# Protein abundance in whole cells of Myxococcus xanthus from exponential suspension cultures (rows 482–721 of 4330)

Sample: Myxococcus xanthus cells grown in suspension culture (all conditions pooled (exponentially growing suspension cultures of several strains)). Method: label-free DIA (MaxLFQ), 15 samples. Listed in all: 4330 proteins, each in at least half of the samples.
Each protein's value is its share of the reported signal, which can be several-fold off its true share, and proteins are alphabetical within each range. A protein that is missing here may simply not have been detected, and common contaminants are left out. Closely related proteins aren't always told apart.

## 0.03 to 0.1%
* accC – Acetyl-CoA carboxylase, biotin carboxylase [Q1D0B9]
* accD – Acetyl-coenzyme A carboxylase carboxyl transferase subunit beta [Q1D8V2]
* add – Adenosine deaminase [Q1DC52]
* aglT – Adventurous gliding motility protein AglT [Q1D2U6]
* agmK – Adventurous gliding motility protein AgmK [Q1D2V1]
* agmO – Adventurous gliding motility protein AgmO [Q1D9B6]
* alkK – Medium-chain fatty acid--CoA ligase [Q1CYM5]
* argD – Acetylornithine aminotransferase [Q1D800]
* argS – Arginine--tRNA ligase [Q1D785]
* clpP2 – ATP-dependent Clp protease proteolytic subunit 2 [O30612]
* dcp – Peptidyl-dipeptidase Dcp [Q1DA16]
* dedA – ATP-dependent helicase, DEAD/DEAH-box family [Q1D015]
* etfB – Electron transfer flavoprotein, beta subunit [Q1CZW6]
* fabF – 3-oxoacyl-[acyl-carrier-protein] synthase 2 [Q1D343]
* gltX – Glutamate--tRNA ligase [Q1D8Y1]
* glyS – Glycine--tRNA ligase beta subunit [Q1D7R9]
* grpE – Protein GrpE [P95333]
* gshB – Glutathione synthetase [Q1DGC3]
* gspC – General secretion pathway protein C [Q1D9D9]
* gyrA – DNA gyrase subunit A [Q1DE91]
* hslU – ATP-dependent protease ATPase subunit HslU [Q1D801]
* hup – DNA-binding protein HU [Q1DCD2]
* infC – Translation initiation factor IF-3 [Q1DES4]
* lipA – Lipoyl synthase [Q1D4N0]
* menB – 1,4-dihydroxy-2-naphthoyl-CoA synthase [Q1D7L6]
* mglB – Gliding motility protein MglB [Q1DB03]
* MXAN_0095 – Sensory box histidine kinase/response regulator [Q1DG45]
* MXAN_0100 – Peptidase, M28D (Aminopeptidase ES-62) subfamily [Q1DG40]
* MXAN_0158 – Hydrolase, alpha/beta fold family [Q1DFY2]
* MXAN_0213 – Transcriptional regulator, AsnC family [Q1DFS8]
* MXAN_0290 – Thioredoxin domain-containing protein [Q1DFK3]
* MXAN_0770 – Iron ABC transporter, periplasmic iron-binding protein [Q1DE87]
* MXAN_0792 – Peptidase, M16 (Pitrilysin) family [Q1DE68]
* MXAN_0870 – Dipeptidyl-peptidase [Q1DDZ2]
* MXAN_0960 – Putative serine/threonine protein kinase [Q1DDQ2]
* MXAN_1397 – PBS lyase HEAT-like repeat protein [Q1DCG9]
* MXAN_1529 – LarA-like N-terminal domain-containing protein [Q1DC42]
* MXAN_1678 – Deoxyhypusine synthase family protein [Q1DBP3]
* MXAN_1942 – MJ0042 family finger-like domain/tetratricopeptide repeat protein [Q1DAZ3]
* MXAN_2435 – TPR domain protein [Q1D9L8]
* MXAN_2627 – Transcriptional regulator, CarD family [Q1D927]
* MXAN_2660 – Putative lipoprotein [Q1D8Z4]
* MXAN_2661 – 5'-nucleotidase family protein [Q1D8Z3]
* MXAN_2892 – WGR domain protein [Q1D8C0]
* MXAN_3001 – LysM domain protein [Q1D813]
* MXAN_3274 – Putative lipoprotein [Q1D7A0]
* MXAN_3496 – Vegetative protein [Q1D6N3]
* MXAN_3506 – NAD-dependent epimerase/dehydratase family protein [Q1D6M3]
* MXAN_3698 – Putative lipoprotein [Q1D638]
* MXAN_3803 – ATP-binding protein, Mrp/Nbp35 family [Q1D5T8]
* MXAN_3878 – Non-haem dioxygenase N-terminal domain-containing protein [Q1D5L5]
* MXAN_4024 – Uncharacterized protein [Q1D570]
* MXAN_4064 – Adenylyl-sulfate kinase [Q1D531]
* MXAN_4085 – Peptidyl-prolyl cis-trans isomerase [Q1D510]
* MXAN_4161 – Acetyltransferase, GNAT family [Q1D4T7]
* MXAN_4384 – 3-keto-5-aminohexanoate cleavage protein [Q1D466]
* MXAN_4667 – General secretion pathway protein E, N-terminal domain protein [Q1D3E0]
* MXAN_4671 – Acyl-CoA dehydrogenase [Q1D3D6]
* MXAN_4747 – Putative lipoprotein [Q1D364]
* MXAN_4799 – OmpA domain protein [Q1D313]
* MXAN_4870 – Tetratricopeptide repeat protein [Q1D2U5]
* MXAN_5039 – UDP-glucose 4-epimerase [Q1D2C9]
* MXAN_5164 – OmpA family protein [Q1D206]
* MXAN_5194 – OmpA domain protein [Q1D1X6]
* MXAN_5315 – Putative lipoprotein [Q1D1K7]
* MXAN_5336 – FAD-binding FR-type domain-containing protein [Q1D1I7]
* MXAN_5623 – Peptidase M54 [Q1D0R1]
* MXAN_5640 – Ribonuclease, Rne/Rng family [Q1D0P4]
* MXAN_5666 – ATPase, AAA family [Q1D0L9]
* MXAN_5931 – TIGR04551 family protein [Q1CZV5]
* MXAN_6030 – CheW-like domain-containing protein [Q1CZK8]
* MXAN_6050 – Conserved domain protein [Q1CZI8]
* MXAN_6078 – Putative cytochrome c [Q1CZG0]
* MXAN_6123 – Glyoxalase family protein [Q1CZB5]
* MXAN_6184 – Uncharacterized protein [Q1CZ58]
* MXAN_6223 – Histidine kinase [Q1CZ19]
* MXAN_6339 – Vitamin K epoxide reductase family/thioredoxin domain protein [Q1CYQ9]
* MXAN_6482 – Oxidoreductase, aldo/keto reductase family [Q1CYB9]
* MXAN_6624 – AhpC/TSA family protein [Q1CXY1]
* MXAN_6705 – Twitching motility protein [Q1CXQ1]
* MXAN_6735 – Histidine kinase [Q1CXM1]
* MXAN_6829 – Putative late embryogenesis abundant-like protein [Q1CXC7]
* MXAN_6883 – Dienelactone hydrolase family protein [Q1CX75]
* MXAN_7112 – Right handed beta helix domain-containing protein [Q1CWJ8]
* MXAN_7193 – DAGKc domain-containing protein [Q1CWB7]
* MXAN_7311 – Putative acyl-CoA dehydrogenase [Q1CVZ9]
* MXAN_7409 – DUF3817 domain-containing protein [Q1CVQ8]
* panD – Aspartate 1-decarboxylase [Q1CXC6]
* pdp – Pyrimidine-nucleoside phosphorylase [Q1D0H5]
* pdxJ – Pyridoxine 5'-phosphate synthase [Q1D499]
* pepP – Xaa-Pro aminopeptidase [Q1DAR8]
* pgi – Glucose-6-phosphate isomerase [Q1CX51]
* pilB – Type IV pilus assembly ATPase PilB [Q1D098]
* pilO – PilO [Q306N4]
* purL – Phosphoribosylformylglycinamidine synthase [Q1D9V4]
* pyrG – CTP synthase [Q1DDB7]
* rsfS – Ribosomal silencing factor RsfS [Q1DCX4]
* serS – Serine--tRNA ligase [Q1DAZ4]
* thrS – Threonine--tRNA ligase [Q1D6E3]
* trpS – Tryptophanyl-tRNA synthetase [Q1D5P9]
* typA – GTP-binding protein TypA [Q1D6Z7]
* yfiA – Ribosomal subunit interface protein [Q1DDE8]

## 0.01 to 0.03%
* accA – Acetyl-coenzyme A carboxylase carboxyl transferase subunit alpha [Q1D555]
* alaS – Alanine--tRNA ligase [Q1D084]
* algC – Phosphomannomutase/phosphoglucomutase [Q1CYA1]
* bioB – Biotin synthase [Q1DCV9]
* clpB – Chaperone protein ClpB [Q1D277]
* cydA – Cytochrome d ubiquinol oxidase, subunit I [Q1CX46]
* deoD – Purine nucleoside phosphorylase DeoD-type [Q1D9Z7]
* encC – Encapsulin nanocompartment cargo protein EncC [Q1D3Y8]
* etfA – Electron transfer flavoprotein, alpha subunit [Q1CZW7]
* glmM – Phosphoglucosamine mutase [Q1D498]
* glmU – Bifunctional protein GlmU [Q1DCI1]
* glnS – Glutamine--tRNA ligase [Q1D9U0]
* glyQ – Glycine--tRNA ligase alpha subunit [Q1D7S0]
* greA – Transcription elongation factor GreA [Q1D6X1]
* hpt – Hypoxanthine phosphoribosyltransferase [Q1D299]
* hsfA – DNA-binding reponse regulator HsfA [Q1D1F9]
* hslV – ATP-dependent protease subunit HslV [Q1D802]
* lepA – Elongation factor 4 [Q1D6M1]
* miaB – tRNA-2-methylthio-N(6)-dimethylallyladenosine synthase [Q1D5V7]
* mutA – Methylmalonyl-CoA mutase, beta subunit [Q1DA38]
* MXAN_0252 – Uncharacterized protein [Q1DFP0]
* MXAN_0317 – Fatty acid desaturase family protein [Q1DFH6]
* MXAN_0391 – Oxidoreductase, aldo/keto reductase family [Q1DFB1]
* MXAN_0412 – TIGR00266 family protein [Q1DF90]
* MXAN_0421 – LOR/SDH bifunctional enzyme conserved domain-containing protein [Q1DF81]
* MXAN_0444 – Pyridine nucleotide-disulphide oxidoreductase domain protein [Q1DF59]
* MXAN_0454 – Uncharacterized protein [Q1DF49]
* MXAN_0531 – Aminotransferase, class I [Q1DEX3]
* MXAN_0585 – Alpha-2-macroglobulin [Q1DES0]
* MXAN_0703 – DUF2914 domain-containing protein [Q1DEF2]
* MXAN_0734 – FIST domain protein [Q1DEC3]
* MXAN_0751 – Conserved domain protein [Q1DEA6]
* MXAN_0853 – Putative 3-oxoacyl-(Acyl-carrier-protein) synthase [Q1DE09]
* MXAN_0883 – FHA domain-containing protein [Q1DDX9]
* MXAN_0921 – 2-aminomuconic semialdehyde dehydrogenase [Q1DDU1]
* MXAN_0925 – Putative 4-oxalocrotonate decarboxylase [Q1DDT7]
* MXAN_0934 – Protease DO family protein [Q1DDS8]
* MXAN_1063 – Putative lipoprotein [Q1DDE9]
* MXAN_1066 – PTS system, IIA component [Q1DDE7]
* MXAN_1088 – Serine-threonine protein kinase [Q1DDC5]
* MXAN_1170 – Uncharacterized protein [Q1DD43]
* MXAN_1178 – FKBP-type peptidyl-prolyl isomerase, trigger factor family [Q1DD35]
* MXAN_1197 – Peptidase, M1 (Aminopeptidase N) family [Q1DD17]
* MXAN_1338 – Putative lipoprotein [Q1DCM8]
* MXAN_1361 – FHA domain protein [Q1DCK5]
* MXAN_1395 – Uncharacterized protein [Q1DCH1]
* MXAN_1442 – Putative NADH dehydrogenase [Q1DCC4]
* MXAN_1744 – Lipoxygenase family protein [Q1DBH9]
* MXAN_2097 – Beta-ketoacyl synthase N-terminal domain-containing protein [Q1DAJ8]
* MXAN_2179 – Putative 3-hydroxyacyl-CoA dehydrogenase [Q1DAC1]
* MXAN_2316 – EF hand domain protein [Q1D9Y7]
* MXAN_2378 – SET domain protein [Q1D9S5]
* MXAN_2389 – Glutathione peroxidase [Q1D9R4]
* MXAN_2427 – Uncharacterized protein TP-0789 domain-containing protein [Q1D9M6]
* MXAN_2430 – ABC transporter, ATP-binding protein [Q1D9M3]
* MXAN_2433 – Uncharacterized protein [Q1D9M0]
* MXAN_2439 – Type III secretion apparatus lipoprotein, YscJ/HrcJ family [Q1D9L4]
* MXAN_2525 – Putative lipoprotein [Q1D9C9]
* MXAN_2602 – Uncharacterized protein [Q1D952]
* MXAN_2709 – Putative transcriptional regulator [Q1D8U7]
* MXAN_2796 – Non-ribosomal peptide synthetase [Q1D8L0]
* MXAN_2812 – Uncharacterized protein [Q1D8J4]
* MXAN_2985 – Fic family protein [Q1D829]
* MXAN_3062 – Thiol:disulfide interchange protein DsbD N-terminal domain-containing protein [Q1D7V3]
* MXAN_3170 – Oxidoreductase, zinc-binding dehydrogenase family [Q1D7K0]
* MXAN_3218 – Tetratricopeptide repeat protein [Q1D7F6]
* MXAN_3389 – Oxidoreductase, FAD/FMN-binding [Q1D6Y7]
* MXAN_3466 – Aspartokinase [Q1D6R0]
* MXAN_3503 – Cupin domain protein [Q1D6M6]
* MXAN_3618 – Non-ribosomal peptide synthetase [Q1D6B8]
* MXAN_3712 – Peptidase, M16 (Pitrilysin) family [Q1D625]
* MXAN_3713 – Peptidase, M16 (Pitrilysin) family [Q1D624]
* MXAN_3779 – Non-ribosomal peptide synthetase/polyketide synthase [Q1D5W2]
* MXAN_3810 – Hydrolase, CocE/NonD family [Q1D5T1]
* MXAN_3984 – SPFH/band 7 domain protein [Q1D5A9]
* MXAN_4041 – Arsenical pump-driving ATPase [Q1D553]
* MXAN_4176 – Outer membrane efflux protein [Q1D4S2]
* MXAN_4197 – Histidine kinase [Q1D4Q1]
* MXAN_4208 – Tetratricopeptide repeat protein [Q1D4P0]
* MXAN_4299 – Non-ribosomal peptide synthase/polyketide synthase [Q1D4E9]
* MXAN_4329 – Lipoprotein [Q1D4C0]
* MXAN_4431 – Putative agmatinase [Q1D421]
* MXAN_4433 – Peptidase, S1C (Protease Do) subfamily [Q1D419]
* MXAN_4746 – TonB-dependent receptor [Q1D365]
* MXAN_4899 – Sigma-54 dependent transcriptional regulator, Fis family [Q1D2R7]
* MXAN_4910 – Transcription factor zinc-finger domain-containing protein [Q1D2Q6]
* MXAN_4959 – Tetratricopeptide repeat protein [Q1D2K8]
* MXAN_5030 – Efflux transporter, HAE1 family, outer membrane efflux protein [Q1D2D8]
* MXAN_5031 – Efflux transporter, HAE1 family, MFP subunit [Q1D2D7]
* MXAN_5057 – Ribonucleoside-diphosphate reductase [Q1D2B1]
* MXAN_5322 – Heat shock protein 70 family protein [Q1D1K1]
* MXAN_5349 – Serine/threonine protein phosphatase, 2C family [Q1D1H4]
* MXAN_5390 – Putative lipoprotein [Q1D1D6]
* MXAN_5404 – Uncharacterized protein [Q1D1C2]
* MXAN_5512 – Uncharacterized protein [Q1D118]
* MXAN_5618 – Aha1 domain protein [Q1D0R6]
* MXAN_5794 – EfeO-type cupredoxin-like domain-containing protein [Q1D092]
* MXAN_5836 – Peptidase, M3 (Thimet oligopeptidase) family [Q1D050]
* MXAN_5924 – TPR domain protein [Q1CZW2]
* MXAN_5979 – Co-chaperone DjlA N-terminal domain-containing protein [Q1CZQ9]
* MXAN_6021 – NifU family protein [Q1CZL7]
* MXAN_6033 – Putative chemotaxis protein CheY [Q1CZK5]
* MXAN_6107 – Oxidoreductase, zinc-binding dehydrogenase family [Q1CZD1]
* MXAN_6249 – Cyclic nucleotide-binding domain protein [Q1CYZ5]
* MXAN_6266 – Putative 2',3'-cyclic-nucleotide 2'-phosphodiesterase [Q1CYX8]
* MXAN_6351 – STAS/SEC14 domain-containing protein [Q1CYP8]
* MXAN_6352 – Conserved domain protein [Q1CYP7]
* MXAN_6592 – Transcriptional regulator, MarR family [Q1CY10]
* MXAN_6610 – ATPase, AAA family [Q1CXZ5]
* MXAN_6658 – Putative lipoprotein [Q1CXU8]
* MXAN_6779 – Putative 2,3,4,5-tetrahydropyridine-2-carboxylate N-succinyltransferase [Q1CXH7]
* MXAN_6822 – Peptidase, M1 (Aminopeptidase N) family [Q1CXD4]
* MXAN_6891 – Tetratricopeptide repeat protein [Q1CX67]
* MXAN_7029 – Conserved domain protein [Q1CWT1]
* MXAN_7091 – HAD superfamily (Subfamily IG) hydrolase, 5'-nucleotidase [Q1CWL9]
* MXAN_7189 – Nicotinamidase [Q1CWC1]
* MXAN_7307 – Non-haem dioxygenase N-terminal domain-containing protein [Q1CW03]
* MXAN_7354 – Uncharacterized protein [Q1CVW1]
* MXAN_7382 – Lipid/polyisoprenoid-binding YceI-like domain-containing protein [Q1CVT4]
* pheT – Phenylalanine--tRNA ligase beta subunit [Q1D6D9]
* pilN – PilN [Q306N5]
* prkA – PrkA protein [Q1D060]
* purE – N5-carboxyaminoimidazole ribonucleotide mutase [Q1D9B9]
* purK – N5-carboxyaminoimidazole ribonucleotide synthase [Q1D9C0]
* purM – Phosphoribosylformylglycinamidine cyclo-ligase [Q1D8V5]
* pyrB – Aspartate carbamoyltransferase catalytic subunit [Q1D6L9]
* pyrE – Orotate phosphoribosyltransferase [Q1D3H4]
* pyrH – Uridylate kinase [Q1D1I1]
* queF – NADPH-dependent 7-cyano-7-deazaguanine reductase [Q1CYT2]
* ribE – Riboflavin synthase, alpha subunit [Q1D348]
* rpmI – Large ribosomal subunit protein bL35 [Q1D6E2]
* rpoD – RNA polymerase sigma factor RpoD [Q1D1W6]
* rpsD2 – Small ribosomal subunit protein uS4B [Q1CXF1]
* serC – Phosphoserine aminotransferase [Q1D2L9]
* tonB – Ferric siderophore transporter, periplasmic energy transduction protein TonB [Q1CYB6]
* trpA – Tryptophan synthase alpha chain [Q1CZH2]
* valS – Valine--tRNA ligase [Q1D3Z2]
* xth – Exodeoxyribonuclease III [Q1D1Z2]